LOC100283794, submitted name: Jasmonate-induced protein in Zea mays

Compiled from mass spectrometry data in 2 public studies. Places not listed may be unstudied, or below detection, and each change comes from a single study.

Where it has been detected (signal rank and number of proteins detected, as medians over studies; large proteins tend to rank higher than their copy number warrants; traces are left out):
root — #1700 of 5200 (1 study)

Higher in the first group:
roots of greenhouse-grown maize plants inoculated with Andropogon virginicus soil rhizobiota | drought (40% field capacity) vs ambient moisture (80% field capacity), both with autoclaved inoculum | 3.9x (n=3)

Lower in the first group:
roots of maize seedlings (var. Dekalb 7815) grown in CaCl2 solution | Herbaspirillum seropedicae HRC54 inoculation vs uninoculated | 4.5x (n=3)